# LamC, Lamin-C in Drosophila melanogaster

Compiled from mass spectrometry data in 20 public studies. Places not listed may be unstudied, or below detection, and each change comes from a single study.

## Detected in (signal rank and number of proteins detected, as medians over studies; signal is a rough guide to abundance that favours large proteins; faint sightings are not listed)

* trachea  #26 of 700 (1 study)
* prepupa  #300 of 6900 (1 study)
* larva  #410 of 5100 (2 studies, 240 to 570)
* flight muscle  #280 of 2200 (1 study)
* head  #430 of 4600 (4 studies, 79 to 970)
* female reproductive tract  #300 of 1700 (1 study)
* midgut  #280 of 1400 (3 studies, 260 to 370)
* testis  #620 of 5700 (1 study)
* male accessory gland  #400 of 1500 (1 study)
* whole body  #600 of 3100 (3 studies, 370 to 800)

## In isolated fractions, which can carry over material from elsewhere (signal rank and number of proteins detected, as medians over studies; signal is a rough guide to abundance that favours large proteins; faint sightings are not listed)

* embryo, nuclear matrix  #34 of 1300 (1 study)
* ovarian somatic cells, chromatin  #93 of 690 (1 study)
* Kc167 cells, nucleus  #260 of 3600 (1 study)
* embryo, nucleus  #830 of 3600 (1 study)

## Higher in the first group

* dissected guts of adult female Drosophila melanogaster | P. entomophila infection (16 h) vs uninfected | 1.8× (n=5)
* indirect flight muscles of adult Drosophila melanogaster | salm knockdown vs wild type | 4.3× (n=2)